Title: Mus musculus Sox2 Transcription factor SOX-2

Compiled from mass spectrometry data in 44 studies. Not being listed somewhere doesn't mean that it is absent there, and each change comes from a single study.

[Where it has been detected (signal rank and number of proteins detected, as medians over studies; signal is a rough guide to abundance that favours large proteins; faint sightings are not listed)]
* CGR8 cells	no. 580 of 6000 (1 study)
* neural stem cells	no. 1100 of 4000 (3 studies, 1100 to 1800)
* gastruloids	no. 1400 of 5000 (1 study)
* embryonic stem cells	no. 1600 of 5300 (18 studies, middle half 1300 to 2100)
* retinal progenitor cells	no. 1700 of 4700 (1 study)
* pluripotent stem cells	no. 2300 of 7000 (1 study)
* neocortex	no. 2500 of 5100 (1 study)
* embryonic cerebral cortex	no. 3000 of 6200 (2 studies, 1200 to 4800)
* astrocytes	no. 3400 of 6200 (1 study)
* posterior presomitic mesoderm	no. 4800 of 7800 (1 study)
* retina	no. 5000 of 7700 (1 study)
* somites	no. 5400 of 7800 (1 study)
* brain	no. 6000 of 9700 (2 studies, 5700 to 6300)
* anterior presomitic mesoderm	no. 5400 of 7800 (1 study)

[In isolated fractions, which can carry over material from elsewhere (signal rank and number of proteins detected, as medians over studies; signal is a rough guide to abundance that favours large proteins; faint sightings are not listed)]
* embryonic stem cells, mitotic chromosomes	no. 180 of 3100 (1 study)
* pluripotent stem cells, chromatin	no. 340 of 5600 (1 study)
* embryonic stem cells, nucleus	no. 590 of 6700 (1 study)
* embryonic stem cells, acid-extracted histones	no. 280 of 1200 (1 study)
* embryonic stem cells, chromatin	no. 630 of 3500 (5 studies, 410 to 790)
* embryonic stem cells, nuclear extract	no. 810 of 3200 (2 studies, 760 to 850)
* early differentiated embryonic stem cells, chromatin	no. 1000 of 4200 (1 study)

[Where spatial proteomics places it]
* nuclear chromatin	E14TG2a cells
* chromatin	E14TG2a cells

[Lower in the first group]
* 4 weeks vs 1 week of age, in brain of C57BL/6J mice: 2.5-fold (n=9)
* 48 h of epiblast-like cell induction vs untreated, in mouse embryonic stem cells (E14TG2a) differentiated towards epiblast-like cells: 3.5-fold (n=4)
* 72 h of epiblast-like cell induction vs untreated, in mouse embryonic stem cells (E14TG2a) differentiated towards epiblast-like cells: 3.7-fold (n=4)
* epiblast-like cells (48 h differentiation) vs naive embryonic stem cells, both wild type, in epiblast-like cells differentiated for 48 h from mouse J1 embryonic stem cells vs naive mouse J1 embryonic stem cells cultured in 2i/LIF: 2.7-fold (n=3)
* 48 h vs 0 h, in mouse embryonic stem cell-derived gastruloids: 2.5-fold (n=3)
* 72 h vs 0 h, in mouse embryonic stem cell-derived gastruloids: 3.5-fold (n=3)
* 96 h vs 0 h, in mouse embryonic stem cell-derived gastruloids: 2-fold (n=3)
* 120 h vs 0 h, in mouse embryonic stem cell-derived gastruloids: 3.2-fold (n=3)
* E15.5 vs E14, in neocortex lysate of CD-1 mice: 2.4-fold (n=3)
* Mettl9 knockout vs wild type, in neural stem cells differentiated in culture from mouse E14 embryonic stem cells: 1.7-fold (n=3)

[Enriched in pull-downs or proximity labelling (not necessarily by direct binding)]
* flow-sorted mitotic chromosomes vs mitotic lysate pellet, in mitotic lysate pellet of metaphase-arrested mouse E14Tg2a embryonic stem cells: 7.4-fold (n=3)
* FLAG-Eif4a2 isoform 1 pull-down vs empty FLAG vector, in anti-FLAG pull-downs from Eif4a2-knockout mouse embryonic stem cells: 5.9-fold (n=3)
* TET1 pull-down from wild-type cells vs Tet1 knockout cells, in anti-TET1 ChIP-MS pull-downs from mouse embryonic stem cells grown in serum plus LIF: quantified only in wild type (n=3)
* KLF5 antibody pull-down vs IgG control, in anti-KLF5 and control IgG immunoprecipitations from mouse E14 embryonic stem cells: quantified only in ESC KLF5 (n=3)
* Sox2 pull-down vs IgG control, in anti-Sox2 ChIP-SICAP pull-downs from neurons differentiated in culture from mouse embryonic stem cells (day 10) vs anti-IgG ChIP-SICAP pull-downs from neurons differentiated in culture from mouse embryonic stem cells (day 10): quantified only in Sox2 neurons (n=2)

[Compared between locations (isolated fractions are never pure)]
* GFP-positive vs reporter-negative cells, in FACS-sorted cells from mouse embryonic stem cell-derived gastruloids: 1.8-fold lower (n=3)
* nucleus vs cytosol, in mouse neural stem cells: 1.6-fold higher (n=4)

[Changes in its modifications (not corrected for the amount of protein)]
* S251 phosphorylation (UID113461): 1 Gy X-rays vs unirradiated, 5 min after irradiation, in mouse IB10 embryonic stem cells: 1.8-fold higher (n=6)
* S252 phosphorylation (UID113462): 1 Gy X-rays vs unirradiated, 5 min after irradiation, in mouse IB10 embryonic stem cells: 1.8-fold higher (n=6)
* S253 phosphorylation (P48432): 72 h of epiblast-like cell induction vs untreated, in mouse embryonic stem cells (E14TG2a) differentiated towards epiblast-like cells: 6.2-fold lower (n=4)